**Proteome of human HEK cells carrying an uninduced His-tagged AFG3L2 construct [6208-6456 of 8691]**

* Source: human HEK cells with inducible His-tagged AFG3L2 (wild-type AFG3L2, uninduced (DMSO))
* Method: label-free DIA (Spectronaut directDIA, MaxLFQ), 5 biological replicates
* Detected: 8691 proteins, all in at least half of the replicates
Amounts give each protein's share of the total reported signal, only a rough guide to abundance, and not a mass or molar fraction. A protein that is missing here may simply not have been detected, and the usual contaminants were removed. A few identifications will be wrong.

6208. S100PBP, S100P-binding protein | 4 ppm
6209. SPIN2B, Spindlin-2B | 4 ppm
6210. GREB1L, GREB1-like protein | 4 ppm
6211. MCF2L, Guanine nucleotide exchange factor DBS | 4 ppm
6212. MTMR7, Phosphatidylinositol-3-phosphate phosphatase MTMR7 | 3.9 ppm
6213. AP5M1, AP-5 complex subunit mu-1 | 3.9 ppm
6214. PARS2, Probable proline--tRNA ligase, mitochondrial | 3.9 ppm
6215. MARK4, MAP/microtubule affinity-regulating kinase 4 | 3.9 ppm
6216. FAM98C, Protein FAM98C | 3.9 ppm
6217. USP40, Ubiquitin carboxyl-terminal hydrolase 40 | 3.9 ppm
6218. RTKN2, Rhotekin-2 | 3.9 ppm
6219. SMG5, Nonsense-mediated mRNA decay factor SMG5 | 3.9 ppm
6220. IRF2BPL, Probable E3 ubiquitin-protein ligase IRF2BPL | 3.9 ppm
6221. MARVELD2, MARVEL domain-containing protein 2 | 3.9 ppm
6222. ZNF268, Zinc finger protein 268 | 3.9 ppm
6223. ATPSCKMT, ATP synthase subunit C lysine N-methyltransferase | 3.9 ppm
6224. BRWD3, Bromodomain and WD repeat-containing protein 3 | 3.9 ppm
6225. LRCH4, Leucine-rich repeat and calponin homology domain-containing protein 4 | 3.9 ppm
6226. ATF3, Cyclic AMP-dependent transcription factor ATF-3 | 3.9 ppm
6227. UQCRH, Cytochrome b-c1 complex subunit 6, mitochondrial | 3.9 ppm
6228. PRORP, Mitochondrial ribonuclease P catalytic subunit | 3.9 ppm
6229. KMT2C, Histone-lysine N-methyltransferase 2C | 3.9 ppm
6230. MCOLN2, Mucolipin-2 | 3.9 ppm
6231. MELK, Maternal embryonic leucine zipper kinase | 3.9 ppm
6232. COX19, Cytochrome c oxidase assembly protein COX19 | 3.9 ppm
6233. NETO2, Neuropilin and tolloid-like protein 2 | 3.9 ppm
6234. FBXO46, F-box only protein 46 | 3.9 ppm
6235. TECPR2, Tectonin beta-propeller repeat-containing protein 2 | 3.9 ppm
6236. GAS6, Growth arrest-specific protein 6 | 3.9 ppm
6237. STK32C, Serine/threonine-protein kinase 32C | 3.9 ppm
6238. TSSC4, U5 small nuclear ribonucleoprotein TSSC4 | 3.9 ppm
6239. LIAT1, Protein LIAT1 | 3.9 ppm
6240. CLUAP1, Clusterin-associated protein 1 | 3.9 ppm
6241. MPHOSPH6, M-phase phosphoprotein 6 | 3.9 ppm
6242. MAP3K2, Mitogen-activated protein kinase kinase kinase 2 | 3.9 ppm
6243. CTSB, Cathepsin B | 3.9 ppm
6244. RPL37A, Large ribosomal subunit protein eL43 | 3.9 ppm
6245. LAMB2, Laminin subunit beta-2 | 3.9 ppm
6246. PRR36, Proline-rich protein 36 | 3.9 ppm
6247. WDR25, WD repeat-containing protein 25 | 3.9 ppm
6248. ITGA3, Integrin alpha-3 | 3.9 ppm
6249. ZNF616, Zinc finger protein 616 | 3.9 ppm
6250. PRELID1, PRELI domain-containing protein 1, mitochondrial | 3.9 ppm
6251. LMBR1L, Protein LMBR1L | 3.9 ppm
6252. EGFL7, Epidermal growth factor-like protein 7 | 3.9 ppm
6253. DTX3L, E3 ubiquitin-protein ligase DTX3L | 3.9 ppm
6254. DYRK1B, Dual specificity tyrosine-phosphorylation-regulated kinase 1B | 3.8 ppm
6255. CHCHD6, MICOS complex subunit MIC25 | 3.8 ppm
6256. GAREM2, GRB2-associated and regulator of MAPK protein 2 | 3.8 ppm
6257. SLC4A7, Sodium bicarbonate cotransporter 3 | 3.8 ppm
6258. RPP14, Ribonuclease P protein subunit p14 | 3.8 ppm
6259. FURIN, Furin | 3.8 ppm
6260. CLK2, Dual specificity protein kinase CLK2 | 3.8 ppm
6261. NEIL2, Endonuclease 8-like 2 | 3.8 ppm
6262. PTPRS, Receptor-type tyrosine-protein phosphatase S | 3.8 ppm
6263. BTN3A3, Butyrophilin subfamily 3 member A3 | 3.8 ppm
6264. ZNF747, Zinc finger protein 747 | 3.8 ppm
6265. TRIM59, Tripartite motif-containing protein 59 | 3.8 ppm
6266. ETNK1, Ethanolamine kinase 1 | 3.8 ppm
6267. TUBD1, Tubulin delta chain | 3.8 ppm
6268. FBXO30, F-box only protein 30 | 3.8 ppm
6269. ZNF557, Zinc finger protein 557 | 3.8 ppm
6270. ERI3, ERI1 exoribonuclease 3 | 3.8 ppm
6271. REXO1, RNA exonuclease 1 homolog | 3.8 ppm
6272. RAB27A, Ras-related protein Rab-27A | 3.8 ppm
6273. VEZF1, Vascular endothelial zinc finger 1 | 3.8 ppm
6274. CELF2, CUGBP Elav-like family member 2 | 3.8 ppm
6275. PRKAB2, 5'-AMP-activated protein kinase subunit beta-2 | 3.8 ppm
6276. HOXC8, Homeobox protein Hox-C8 | 3.8 ppm
6277. MINK1, Misshapen-like kinase 1 | 3.8 ppm
6278. PARVA, Alpha-parvin | 3.8 ppm
6279. DENND5A, DENN domain-containing protein 5A | 3.8 ppm
6280. OTUD7A, OTU domain-containing protein 7A | 3.8 ppm
6281. KIAA1217, Sickle tail protein homolog | 3.8 ppm
6282. TFB1M, Dimethyladenosine transferase 1, mitochondrial | 3.8 ppm
6283. FBN2, Fibrillin-2 | 3.8 ppm
6284. FOXJ2, Forkhead box protein J2 | 3.8 ppm
6285. GCH1, GTP cyclohydrolase 1 | 3.8 ppm
6286. C11orf96, Uncharacterized protein C11orf96 | 3.8 ppm
6287. IFT122, Intraflagellar transport protein 122 homolog | 3.8 ppm
6288. TAF9, Transcription initiation factor TFIID subunit 9 | 3.8 ppm
6289. MANEAL, Glycoprotein endo-alpha-1,2-mannosidase-like protein | 3.8 ppm
6290. CDX2, Homeobox protein CDX-2 | 3.8 ppm
6291. TXNRD3, Thioredoxin reductase 3 | 3.8 ppm
6292. SMURF2, E3 ubiquitin-protein ligase SMURF2 | 3.8 ppm
6293. NECTIN1, Nectin-1 | 3.8 ppm
6294. ACAD10, Acyl-CoA dehydrogenase family member 10 | 3.8 ppm
6295. BAD, Bcl2-associated agonist of cell death | 3.8 ppm
6296. MAP3K5, Mitogen-activated protein kinase kinase kinase 5 | 3.8 ppm
6297. STEAP2, Metalloreductase STEAP2 | 3.8 ppm
6298. ROBO1, Roundabout homolog 1 | 3.8 ppm
6299. PPP2R3A, Serine/threonine-protein phosphatase 2A regulatory subunit B'' subunit alpha | 3.8 ppm
6300. C5orf34, Uncharacterized protein C5orf34 | 3.7 ppm
6301. ELP4, Elongator complex protein 4 | 3.7 ppm
6302. NAT8L, N-acetylaspartate synthetase | 3.7 ppm
6303. RASA2, Ras GTPase-activating protein 2 | 3.7 ppm
6304. SPATA20, Spermatogenesis-associated protein 20 | 3.7 ppm
6305. TRMT61B, tRNA (adenine(58)-N(1))-methyltransferase, mitochondrial | 3.7 ppm
6306. MFSD5, Molybdate-anion transporter | 3.7 ppm
6307. SLC9A1, Sodium/hydrogen exchanger 1 | 3.7 ppm
6308. MECR, Enoyl-[acyl-carrier-protein] reductase, mitochondrial | 3.7 ppm
6309. TECPR1, Tectonin beta-propeller repeat-containing protein 1 | 3.7 ppm
6310. LUM, Lumican | 3.7 ppm
6311. TTC39A, Tetratricopeptide repeat protein 39A | 3.7 ppm
6312. ANP32A, Acidic leucine-rich nuclear phosphoprotein 32 family member A | 3.7 ppm
6313. TSPYL4, Testis-specific Y-encoded-like protein 4 | 3.7 ppm
6314. YY1, Transcriptional repressor protein YY1 | 3.7 ppm
6315. WDR24, GATOR2 complex protein WDR24 | 3.7 ppm
6316. BRD9, Bromodomain-containing protein 9 | 3.7 ppm
6317. SZT2, KICSTOR complex protein SZT2 | 3.7 ppm
6318. ARHGAP44, Rho GTPase-activating protein 44 | 3.7 ppm
6319. FNDC3B, Fibronectin type III domain-containing protein 3B | 3.7 ppm
6320. PNRC1, Proline-rich nuclear receptor coactivator 1 | 3.7 ppm
6321. FAM120C, Constitutive coactivator of PPAR-gamma-like protein 2 | 3.7 ppm
6322. TRAM1, Translocating chain-associated membrane protein 1 | 3.7 ppm
6323. MAP4K5, Mitogen-activated protein kinase kinase kinase kinase 5 | 3.7 ppm
6324. C9orf72, Guanine nucleotide exchange factor C9orf72 | 3.7 ppm
6325. PREPL, Prolyl endopeptidase-like | 3.7 ppm
6326. ZNF529, Zinc finger protein 529 | 3.7 ppm
6327. GAS2L3, GAS2-like protein 3 | 3.7 ppm
6328. DHRS13, Dehydrogenase/reductase SDR family member 13 | 3.7 ppm
6329. TCTN1, Tectonic-1 | 3.7 ppm
6330. SLC38A7, Sodium-coupled neutral amino acid transporter 7 | 3.7 ppm
6331. SOX13, Transcription factor SOX-13 | 3.7 ppm
6332. HLA-F, HLA class I histocompatibility antigen, alpha chain F | 3.7 ppm
6333. TRMT13, tRNA:m(4)X modification enzyme TRM13 homolog | 3.7 ppm
6334. HOMER2, Homer protein homolog 2 | 3.7 ppm
6335. OSER1, Oxidative stress-responsive serine-rich protein 1 | 3.7 ppm
6336. CTC1, CST complex subunit CTC1 | 3.7 ppm
6337. TBC1D25, TBC1 domain family member 25 | 3.7 ppm
6338. ZSCAN26, Zinc finger and SCAN domain-containing protein 26 | 3.7 ppm
6339. RRAS, Ras-related protein R-Ras | 3.7 ppm
6340. DHTKD1, 2-oxoadipate dehydrogenase complex component E1 | 3.7 ppm
6341. PUSL1, tRNA pseudouridine synthase-like 1 | 3.7 ppm
6342. SCMH1, Polycomb protein SCMH1 | 3.7 ppm
6343. CCNG1, Cyclin-G1 | 3.7 ppm
6344. PLEKHG3, Pleckstrin homology domain-containing family G member 3 | 3.7 ppm
6345. TMEM177, Transmembrane protein 177 | 3.6 ppm
6346. NME6, Nucleoside diphosphate kinase 6 | 3.6 ppm
6347. SCFD2, Sec1 family domain-containing protein 2 | 3.6 ppm
6348. ARL13B, ADP-ribosylation factor-like protein 13B | 3.6 ppm
6349. TMEM131L, Transmembrane protein 131-like | 3.6 ppm
6350. ACBD7, Acyl-CoA-binding domain-containing protein 7 | 3.6 ppm
6351. TUSC2, Tumor suppressor candidate 2 | 3.6 ppm
6352. SPINT2, Kunitz-type protease inhibitor 2 | 3.6 ppm
6353. NAA80, N-alpha-acetyltransferase 80 | 3.6 ppm
6354. DEPDC1, DEP domain-containing protein 1A | 3.6 ppm
6355. MGAT5, Alpha-1,6-mannosylglycoprotein 6-beta-N-acetylglucosaminyltransferase A | 3.6 ppm
6356. KLHL20, Kelch-like protein 20 | 3.6 ppm
6357. RERE, Arginine-glutamic acid dipeptide repeats protein | 3.6 ppm
6358. FAM8A1, Protein FAM8A1 | 3.6 ppm
6359. VPS13B, Intermembrane lipid transfer protein VPS13B | 3.6 ppm
6360. TAX1BP1, Tax1-binding protein 1 | 3.6 ppm
6361. PRELID3B, PRELI domain containing protein 3B | 3.6 ppm
6362. RNF8, E3 ubiquitin-protein ligase RNF8 | 3.6 ppm
6363. ZUP1, Zinc finger-containing ubiquitin peptidase 1 | 3.6 ppm
6364. EPB41L1, Band 4.1-like protein 1 | 3.6 ppm
6365. DLGAP4, Disks large-associated protein 4 | 3.6 ppm
6366. TUB, Tubby protein homolog | 3.6 ppm
6367. CPAP, Centrosomal P4.1-associated protein | 3.6 ppm
6368. NANP, N-acylneuraminate-9-phosphatase | 3.6 ppm
6369. B9D1, B9 domain-containing protein 1 | 3.6 ppm
6370. CORO2A, Coronin-2A | 3.6 ppm
6371. E4F1, Transcription factor E4F1 | 3.6 ppm
6372. USP27X, Ubiquitin carboxyl-terminal hydrolase 27 | 3.6 ppm
6373. CBX8, Chromobox protein homolog 8 | 3.6 ppm
6374. PBX2, Pre-B-cell leukemia transcription factor 2 | 3.6 ppm
6375. SCIN, Scinderin | 3.6 ppm
6376. CD99L2, CD99 antigen-like protein 2 | 3.6 ppm
6377. CENPN, Centromere protein N | 3.6 ppm
6378. DAB2IP, Disabled homolog 2-interacting protein | 3.6 ppm
6379. CLTCL1, Clathrin heavy chain 2 | 3.6 ppm
6380. ZNF672, Zinc finger protein 672 | 3.6 ppm
6381. SIK2, Serine/threonine-protein kinase SIK2 | 3.6 ppm
6382. LIMK2, LIM domain kinase 2 | 3.6 ppm
6383. PISD, Phosphatidylserine decarboxylase proenzyme, mitochondrial | 3.6 ppm
6384. PEX7, Peroxisomal targeting signal 2 receptor | 3.6 ppm
6385. CBFA2T2, Protein CBFA2T2 | 3.6 ppm
6386. LPAR1, Lysophosphatidic acid receptor 1 | 3.6 ppm
6387. C18orf32, UPF0729 protein C18orf32 | 3.6 ppm
6388. ZC3H10, Zinc finger CCCH domain-containing protein 10 | 3.6 ppm
6389. ASMTL, Probable bifunctional dTTP/UTP pyrophosphatase/methyltransferase protein | 3.5 ppm
6390. PWWP2A, PWWP domain-containing protein 2A | 3.5 ppm
6391. ZFP36L2, mRNA decay activator protein ZFP36L2 | 3.5 ppm
6392. FSTL5, Follistatin-related protein 5 | 3.5 ppm
6393. SESN3, Sestrin-3 | 3.5 ppm
6394. BEND7, BEN domain-containing protein 7 | 3.5 ppm
6395. TUT1, Speckle targeted PIP5K1A-regulated poly(A) polymerase | 3.5 ppm
6396. PDE10A, cAMP and cAMP-inhibited cGMP 3',5'-cyclic phosphodiesterase 10A | 3.5 ppm
6397. ZNF189, Zinc finger protein 189 | 3.5 ppm
6398. DNAAF2, Protein kintoun | 3.5 ppm
6399. FBXO5, F-box only protein 5 | 3.5 ppm
6400. PLCD3, 1-phosphatidylinositol 4,5-bisphosphate phosphodiesterase delta-3 | 3.5 ppm
6401. RAD51, DNA repair protein RAD51 homolog 1 | 3.5 ppm
6402. PTX3, Pentraxin-related protein PTX3 | 3.5 ppm
6403. COX15, Heme A synthase COX15 | 3.5 ppm
6404. TRMT2B, tRNA (uracil-5-)-methyltransferase homolog B | 3.5 ppm
6405. UVSSA, UV-stimulated scaffold protein A | 3.5 ppm
6406. AFF1, AF4/FMR2 family member 1 | 3.5 ppm
6407. IPPK, Inositol-pentakisphosphate 2-kinase | 3.5 ppm
6408. COL6A1, Collagen alpha-1(VI) chain | 3.5 ppm
6409. RFXAP, Regulatory factor X-associated protein | 3.5 ppm
6410. GDE1, Glycerophosphodiester phosphodiesterase 1 | 3.5 ppm
6411. EURL, Protein EURL homolog | 3.5 ppm
6412. DHRS1, Dehydrogenase/reductase SDR family member 1 | 3.5 ppm
6413. FHIP2B, FHF complex subunit HOOK-interacting protein 2B | 3.5 ppm
6414. EBF2, Transcription factor COE2 | 3.5 ppm
6415. INVS, Inversin | 3.5 ppm
6416. RIMS4, Regulating synaptic membrane exocytosis protein 4 | 3.5 ppm
6417. ITPRIP, Inositol 1,4,5-trisphosphate receptor-interacting protein | 3.5 ppm
6418. NOL4, Nucleolar protein 4 | 3.5 ppm
6419. ZSWIM6, Zinc finger SWIM domain-containing protein 6 | 3.5 ppm
6420. VASH1, Tubulinyl-Tyr carboxypeptidase 1 | 3.5 ppm
6421. ADGRL1, Adhesion G protein-coupled receptor L1 | 3.5 ppm
6422. TRAPPC13, Trafficking protein particle complex subunit 13 | 3.5 ppm
6423. ELL3, RNA polymerase II elongation factor ELL3 | 3.5 ppm
6424. PIGM, GPI alpha-1,4-mannosyltransferase I, catalytic subunit | 3.5 ppm
6425. TNFRSF10B, Tumor necrosis factor receptor superfamily member 10B | 3.5 ppm
6426. KLHL13, Kelch-like protein 13 | 3.5 ppm
6427. ROGDI, Protein rogdi homolog | 3.5 ppm
6428. ZNF655, Zinc finger protein 655 | 3.5 ppm
6429. ETAA1, Ewing's tumor-associated antigen 1 | 3.5 ppm
6430. DZIP3, E3 ubiquitin-protein ligase DZIP3 | 3.5 ppm
6431. SYTL4, Synaptotagmin-like protein 4 | 3.5 ppm
6432. ELF2, ETS-related transcription factor Elf-2 | 3.5 ppm
6433. CACNA2D2, Voltage-dependent calcium channel subunit alpha-2/delta-2 | 3.5 ppm
6434. ZNF770, Zinc finger protein 770 | 3.5 ppm
6435. LIX1L, LIX1-like protein | 3.5 ppm
6436. CNNM1, Metal transporter CNNM1 | 3.5 ppm
6437. GRIP1, Glutamate receptor-interacting protein 1 | 3.5 ppm
6438. C19orf44, Uncharacterized protein C19orf44 | 3.5 ppm
6439. FAM135A, Protein FAM135A | 3.4 ppm
6440. JAKMIP1, Janus kinase and microtubule-interacting protein 1 | 3.4 ppm
6441. ZBTB39, Zinc finger and BTB domain-containing protein 39 | 3.4 ppm
6442. DCLRE1B, 5' exonuclease Apollo | 3.4 ppm
6443. ZNF773, Zinc finger protein 773 | 3.4 ppm
6444. PHETA1, Sesquipedalian-1 | 3.4 ppm
6445. FGFR1, Fibroblast growth factor receptor 1 | 3.4 ppm
6446. PSD3, PH and SEC7 domain-containing protein 3 | 3.4 ppm
6447. TAF13, Transcription initiation factor TFIID subunit 13 | 3.4 ppm
6448. SLX4, Structure-specific endonuclease subunit SLX4 | 3.4 ppm
6449. JARID2, Protein Jumonji | 3.4 ppm
6450. MYO10, Unconventional myosin-X | 3.4 ppm
6451. MAPKAP1, Target of rapamycin complex 2 subunit MAPKAP1 | 3.4 ppm
6452. NSL1, Kinetochore-associated protein NSL1 homolog | 3.4 ppm
6453. CBLB, E3 ubiquitin-protein ligase CBL-B | 3.4 ppm
6454. NFX1, Transcriptional repressor NF-X1 | 3.4 ppm
6455. CDH1, Cadherin-1 | 3.4 ppm
6456. NFXL1, NF-X1-type zinc finger protein NFXL1 | 3.4 ppm